Title: S_layer_C domain-containing protein (MMP1493), Methanococcus maripaludis [Q6LX59]

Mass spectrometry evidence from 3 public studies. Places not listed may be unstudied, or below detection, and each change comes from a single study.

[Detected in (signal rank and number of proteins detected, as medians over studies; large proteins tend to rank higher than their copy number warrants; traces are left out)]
• cultured cells	#290 of 730 (3 studies, 240 to 1000)
• cultured cells (Methanococcus maripaludis with Desulfovibrio vulgaris)	#720 of 3000 (1 study)

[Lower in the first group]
• HR2 coculture sample 300 vs ancestral coculture, in syntrophic coculture of Methanococcus maripaludis and Desulfovibrio vulgaris: 3.8-fold (n=5)
• HR2 coculture sample 1000 vs ancestral coculture, in syntrophic coculture of Methanococcus maripaludis and Desulfovibrio vulgaris: 7.2-fold (n=5)